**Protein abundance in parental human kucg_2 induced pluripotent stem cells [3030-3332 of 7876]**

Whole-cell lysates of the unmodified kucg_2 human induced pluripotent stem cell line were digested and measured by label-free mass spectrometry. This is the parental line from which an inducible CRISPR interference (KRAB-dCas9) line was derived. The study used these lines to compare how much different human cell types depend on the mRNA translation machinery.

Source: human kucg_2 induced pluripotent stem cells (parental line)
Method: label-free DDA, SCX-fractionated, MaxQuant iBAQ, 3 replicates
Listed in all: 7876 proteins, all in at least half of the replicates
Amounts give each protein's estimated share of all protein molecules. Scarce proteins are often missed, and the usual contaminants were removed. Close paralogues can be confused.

| gene | protein id | amount (ppm) |
| --- | --- | --- |
| GPATCH4 | Q5T3I0 | 21 |
| NDC80 | O14777 | 21 |
| TMEM230 | Q96A57 | 21 |
| TIMM17B | O60830 | 21 |
| MRPL55 | Q7Z7F7 | 21 |
| RBM10 | P98175 | 21 |
| MAP2K3 | P46734 | 21 |
| SRD5A3 | Q9H8P0 | 21 |
| OPLAH | O14841 | 21 |
| SKA3 | Q8IX90 | 21 |
| RPP40 | O75818 | 21 |
| TTC27 | Q6P3X3 | 21 |
| ALG8 | Q9BVK2 | 20 |
| FYTTD1 | Q96QD9 | 20 |
| INCENP | Q9NQS7 | 20 |
| NELFCD | Q8IXH7 | 20 |
| CASP6 | P55212 | 20 |
| CNOT2 | Q9NZN8 | 20 |
| ZNF638 | Q14966 | 20 |
| STK24 | Q9Y6E0 | 20 |
| FBLIM1 | Q8WUP2 | 20 |
| SUPV3L1 | Q8IYB8 | 20 |
| GYG2 | O15488 | 20 |
| SCAMP4 | Q969E2 | 20 |
| TMEM165 | Q9HC07 | 20 |
| MRPS16 | Q9Y3D3 | 20 |
| ZNF622 | Q969S3 | 20 |
| ORMDL3 | Q8N138 | 20 |
| SUMF2 | Q8NBJ7 | 20 |
| RIOK2 | Q9BVS4 | 20 |
| NAT14 | Q8WUY8 | 20 |
| JARID2 | Q92833 | 20 |
| ITPK1 | Q13572 | 20 |
| MCFD2 | Q8NI22 | 20 |
| ANXA4 | P09525 | 20 |
| SP3 | Q02447 | 20 |
| CBX2 | Q14781 | 20 |
| GEMIN2 | O14893 | 20 |
| MRPS24 | Q96EL2 | 20 |
| PDE12 | Q6L8Q7 | 20 |
| MRI1 | Q9BV20 | 20 |
| MRPL51 | Q4U2R6 | 20 |
| ATG16L1 | Q676U5 | 20 |
| STAU2 | Q9NUL3 | 20 |
| XPO4 | Q9C0E2 | 20 |
| BRCC3 | P46736 | 20 |
| KIFC1 | Q9BW19 | 20 |
| NCBP2AS2 | Q69YL0 | 20 |
| KDM3B | Q7LBC6 | 20 |
| AGPAT5 | Q9NUQ2 | 20 |
| ZWILCH | Q9H900 | 20 |
| UPF2 | Q9HAU5 | 20 |
| SMAP1 | Q8IYB5 | 20 |
| GIT1 | Q9Y2X7 | 20 |
| ORC2 | Q13416 | 20 |
| PPP1R10 | Q96QC0 | 20 |
| TIMM21 | Q9BVV7 | 20 |
| ARHGEF7 | Q14155 | 20 |
| SDF2L1 | Q9HCN8 | 20 |
| RNF138 | Q8WVD3 | 20 |
| HIGD1A/HIGD1C | Q9Y241 | 20 |
| SNX27 | Q96L92 | 20 |
| DARS2 | Q6PI48 | 20 |
| BPTF | Q12830 | 20 |
| YIF1B | Q5BJH7 | 20 |
| MRPL28 | Q13084 | 19 |
| BABAM2 | Q9NXR7 | 19 |
| CPT2 | P23786 | 19 |
| SLC35B1 | P78383 | 19 |
| GRPEL2 | Q8TAA5 | 19 |
| VAC14 | Q08AM6 | 19 |
| POGLUT2 | Q6UW63 | 19 |
| KIFBP | Q96EK5 | 19 |
| ABCD3 | P28288 | 19 |
| S100A16 | Q96FQ6 | 19 |
| TBC1D13 | Q9NVG8 | 19 |
| CDC23 | Q9UJX2 | 19 |
| CDC20 | Q12834 | 19 |
| SLC38A5 | Q8WUX1 | 19 |
| SNX9 | Q9Y5X1 | 19 |
| PDIA5 | Q14554 | 19 |
| NAA40 | Q86UY6 | 19 |
| MDK | P21741 | 19 |
| PEX14 | O75381 | 19 |
| MPHOSPH10 | O00566 | 19 |
| ANKRD17 | O75179 | 19 |
| CGNL1 | Q0VF96 | 19 |
| EXOC4 | Q96A65 | 19 |
| TBC1D22A | Q8WUA7 | 19 |
| NARS2 | Q96I59 | 19 |
| VPS4A | Q9UN37 | 19 |
| ZNF593 | O00488 | 19 |
| ACAD9 | Q9H845 | 19 |
| BRD3 | Q15059 | 19 |
| SLC39A1 | Q9NY26 | 19 |
| AMPD2 | Q01433 | 19 |
| UBR7 | Q8N806 | 19 |
| CELSR1 | Q9NYQ6 | 19 |
| LANCL2 | Q9NS86 | 19 |
| ATP6AP1 | Q15904 | 19 |
| PBRM1 | Q86U86 | 19 |
| ERLIN1 | O75477 | 19 |
| MED22 | Q15528 | 19 |
| MYO6 | Q9UM54 | 19 |
| DHX37 | Q8IY37 | 19 |
| SELENON | Q9NZV5 | 19 |
| BABAM1 | Q9NWV8 | 19 |
| POLR1A | O95602 | 19 |
| TSEN15 | Q8WW01 | 19 |
| C8orf82 | Q6P1X6 | 19 |
| HOOK1 | Q9UJC3 | 19 |
| ACYP1 | P07311 | 19 |
| MEST | Q5EB52 | 18 |
| APOBEC3C | Q9NRW3 | 18 |
| YJU2 | Q9BW85 | 18 |
| CRNKL1 | Q9BZJ0 | 18 |
| TDP2 | O95551 | 18 |
| MED28 | Q9H204 | 18 |
| OSBPL1A | Q9BXW6 | 18 |
| CLN6 | Q9NWW5 | 18 |
| USP15 | Q9Y4E8 | 18 |
| UBE2L6 | O14933 | 18 |
| EARS2 | Q5JPH6 | 18 |
| RABL6 | Q3YEC7 | 18 |
| CUSTOS | Q96C57 | 18 |
| IFI30 | P13284 | 18 |
| MRPL18 | Q9H0U6 | 18 |
| EP300 | Q09472 | 18 |
| ASCC1 | Q8N9N2 | 18 |
| SIKE1 | Q9BRV8 | 18 |
| PDPN | Q86YL7 | 18 |
| QPCTL | Q9NXS2 | 18 |
| CDC26 | Q8NHZ8 | 18 |
| GEMIN7 | Q9H840 | 18 |
| SLC25A29 | Q8N8R3 | 18 |
| KIAA1143 | Q96AT1 | 18 |
| COPS7A | Q9UBW8 | 18 |
| PRKAG1 | P54619 | 18 |
| STAMBP | O95630 | 18 |
| ABRAXAS2 | Q15018 | 18 |
| ABCB7 | O75027 | 18 |
| UQCC1 | Q9NVA1 | 18 |
| CNOT11 | Q9UKZ1 | 18 |
| ARPC1A | Q92747 | 18 |
| HOMER1 | Q86YM7 | 18 |
| TRAPPC2B/TRAPPC2 | P0DI82 | 18 |
| NDUFS7 | O75251 | 18 |
| CPPED1 | Q9BRF8 | 18 |
| ASCC3 | Q8N3C0 | 18 |
| UBAC2 | Q8NBM4 | 18 |
| RTN3 | O95197 | 18 |
| MAX | P61244 | 18 |
| NDUFB2 | O95178 | 18 |
| TMEM30A | Q9NV96 | 18 |
| KCTD12 | Q96CX2 | 18 |
| PAK4 | O96013 | 18 |
| ZC3HC1 | Q86WB0 | 18 |
| CERT1 | Q9Y5P4 | 18 |
| ABHD10 | Q9NUJ1 | 18 |
| TRIP10 | Q15642 | 18 |
| MEPCE | Q7L2J0 | 18 |
| RIOK1 | Q9BRS2 | 18 |
| ZBTB33 | Q86T24 | 18 |
| GPRIN1 | Q7Z2K8 | 18 |
| USP48 | Q86UV5 | 18 |
| ISCU | Q9H1K1 | 18 |
| SAP30BP | Q9UHR5 | 18 |
| LARP4B | Q92615 | 18 |
| KNSTRN | Q9Y448 | 18 |
| AAGAB | Q6PD74 | 18 |
| CHEK2 | O96017 | 18 |
| ZNF787 | Q6DD87 | 18 |
| MRPL42 | Q9Y6G3 | 18 |
| CUL4B | Q13620 | 18 |
| DHRS7 | Q9Y394 | 18 |
| TBC1D4 | O60343 | 18 |
| PATZ1 | Q9HBE1 | 18 |
| SV2A | Q7L0J3 | 18 |
| PPP3R1 | P63098 | 18 |
| TOM1 | O60784 | 18 |
| SNRNP27 | Q8WVK2 | 18 |
| TIPIN | Q9BVW5 | 18 |
| PRIM1 | P49642 | 18 |
| RABGGTB | P53611 | 18 |
| CCNK | O75909 | 18 |
| HDAC7 | Q8WUI4 | 18 |
| RRP36 | Q96EU6 | 17 |
| RRAGC | Q9HB90 | 17 |
| ARL8A | Q96BM9 | 17 |
| SCAF4 | O95104 | 17 |
| MIS12 | Q9H081 | 17 |
| SKA2 | Q8WVK7 | 17 |
| MTARC1 | Q5VT66 | 17 |
| WDR26 | Q9H7D7 | 17 |
| SQSTM1 | Q13501 | 17 |
| LACTB2 | Q53H82 | 17 |
| CTBP1 | Q13363 | 17 |
| L2HGDH | Q9H9P8 | 17 |
| MORF4L2 | Q15014 | 17 |
| PTPN12 | Q05209 | 17 |
| MORC2 | Q9Y6X9 | 17 |
| AKAP8 | O43823 | 17 |
| MINPP1 | Q9UNW1 | 17 |
| TTC39C | Q8N584 | 17 |
| NIPSNAP2 | O75323 | 17 |
| MRPS18A | Q9NVS2 | 17 |
| PLOD3 | O60568 | 17 |
| PTK2 | Q05397 | 17 |
| STX3 | Q13277 | 17 |
| MEX3A | A1L020 | 17 |
| TAF7 | Q15545 | 17 |
| SLC39A9 | Q9NUM3 | 17 |
| SMCHD1 | A6NHR9 | 17 |
| INIP | Q9NRY2 | 17 |
| TAF6 | P49848 | 17 |
| PIPOX | Q9P0Z9 | 17 |
| DDX41 | Q9UJV9 | 17 |
| RNF4 | P78317 | 17 |
| RSF1 | Q96T23 | 17 |
| RNF20 | Q5VTR2 | 17 |
| PNKP | Q96T60 | 17 |
| FXN | Q16595 | 17 |
| RBMXL1 | Q96E39 | 17 |
| PTTG1IP | P53801 | 17 |
| KIF20A | O95235 | 17 |
| RIOX1 | Q9H6W3 | 17 |
| SHC1 | P29353 | 17 |
| DDX59 | Q5T1V6 | 17 |
| MED4 | Q9NPJ6 | 17 |
| LGALSL | Q3ZCW2 | 17 |
| TBCC | Q15814 | 17 |
| ARAP1 | Q96P48 | 17 |
| MLH1 | P40692 | 17 |
| TIMM17A | Q99595 | 17 |
| DCK | P27707 | 17 |
| ARIH1 | Q9Y4X5 | 17 |
| POLD3 | Q15054 | 17 |
| CIP2A | Q8TCG1 | 17 |
| SPPL2A | Q8TCT8 | 17 |
| ANKRD46 | Q86W74 | 17 |
| CHID1 | Q9BWS9 | 17 |
| LCK | P06239 | 17 |
| EHMT1 | Q9H9B1 | 17 |
| HEXA | P06865 | 17 |
| NRF1 | Q16656 | 17 |
| CORO7 | P57737 | 17 |
| WDR48 | Q8TAF3 | 17 |
| TMEM222 | Q9H0R3 | 17 |
| CDAN1 | Q8IWY9 | 17 |
| SLC39A10 | Q9ULF5 | 17 |
| MT-CYB | P00156 | 17 |
| MGMT | P16455 | 17 |
| BROX | Q5VW32 | 17 |
| SORL1 | Q92673 | 17 |
| INTS3 | Q68E01 | 17 |
| TMX3 | Q96JJ7 | 17 |
| BRAT1 | Q6PJG6 | 17 |
| GOLGA2 | Q08379 | 17 |
| BAIAP2L1 | Q9UHR4 | 17 |
| SFXN3 | Q9BWM7 | 17 |
| TLE3 | Q04726 | 17 |
| ATXN2 | Q99700 | 17 |
| PTPN23 | Q9H3S7 | 17 |
| RNASEH2B | Q5TBB1 | 17 |
| WDR44 | Q5JSH3 | 17 |
| SLC38A1 | Q9H2H9 | 17 |
| DOHH | Q9BU89 | 17 |
| SBNO1 | A3KN83 | 17 |
| POLR2K | P53803 | 17 |
| AAMDC | Q9H7C9 | 17 |
| HEATR3 | Q7Z4Q2 | 17 |
| GATD1 | Q8NB37 | 17 |
| GALE | Q14376 | 17 |
| RAB11FIP1 | Q6WKZ4 | 16 |
| ZC3H4 | Q9UPT8 | 16 |
| HSPA13 | P48723 | 16 |
| SLC25A17 | O43808 | 16 |
| BACH2 | Q9BYV9 | 16 |
| DHRS4 | Q9BTZ2 | 16 |
| RAP2B | P61225 | 16 |
| KIF4A | O95239 | 16 |
| GTPBP10 | A4D1E9 | 16 |
| HSPA4L | O95757 | 16 |
| AP2A2 | O94973 | 16 |
| EPHA1 | P21709 | 16 |
| TMED3 | Q9Y3Q3 | 16 |
| CROCC | Q5TZA2 | 16 |
| ATRIP | Q8WXE1 | 16 |
| PDZD11 | Q5EBL8 | 16 |
| TP53RK | Q96S44 | 16 |
| INTS9 | Q9NV88 | 16 |
| POLR1F | Q3B726 | 16 |
| MARK2 | Q7KZI7 | 16 |
| STRN | O43815 | 16 |
| RELCH | Q9P260 | 16 |
| PEX3 | P56589 | 16 |
| TIMM22 | Q9Y584 | 16 |
| MT-ND5 | P03915 | 16 |
| UFSP2 | Q9NUQ7 | 16 |
| ERC1 | Q8IUD2 | 16 |
| RBM47 | A0AV96 | 16 |
| GBA1 | P04062 | 16 |
| DPH5 | Q9H2P9 | 16 |